SPP382 Pre-mRNA-splicing factor SPP382 in Saccharomyces cerevisiae

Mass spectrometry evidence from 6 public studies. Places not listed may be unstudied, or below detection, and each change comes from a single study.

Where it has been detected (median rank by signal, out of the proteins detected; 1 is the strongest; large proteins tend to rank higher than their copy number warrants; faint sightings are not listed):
  cultured cells  rank 2200 of 3600 (3 studies, 1900 to 2700)

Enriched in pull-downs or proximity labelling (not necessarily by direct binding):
  TAP pull-downs from Saccharomyces cerevisiae BY4741 cells grown in YPD | Prp43-TAP pull-down vs untagged control pull-down | quantified only in Prp43-TAP (n=4)

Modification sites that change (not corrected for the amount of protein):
  S70 phosphorylation (Q06411): Saccharomyces cerevisiae wild-type cells grown in synthetic dextrose complete medium | nitrogen starvation vs exponential growth, wild type | 7.8x higher (n=6)
  T89 phosphorylation (Q06411): Saccharomyces cerevisiae cells grown in synthetic dextrose complete medium | rapamycin for 1 h vs untreated, in npr1 deletion cells | 2.7x higher (n=3)
  T89 phosphorylation (Q06411): Saccharomyces cerevisiae wild-type cells grown in synthetic dextrose complete medium | nitrogen starvation vs exponential growth, wild type | 1.6x higher (n=6)